Title: NBN (Nibrin), Chlorocebus sabaeus

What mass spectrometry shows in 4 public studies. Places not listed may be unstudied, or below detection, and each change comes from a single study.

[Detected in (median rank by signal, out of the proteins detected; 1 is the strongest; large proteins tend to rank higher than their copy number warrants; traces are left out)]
- Vero E6 cells; #2100 of 5100 (2 studies, 1300 to 2800)
- COS-7 cells; #2800 of 7900 (1 study)
- Vero E6 cells (Chlorocebus sabaeus with Severe acute respiratory syndrome coronavirus 2); #2700 of 4400 (3 studies, 1400 to 2800)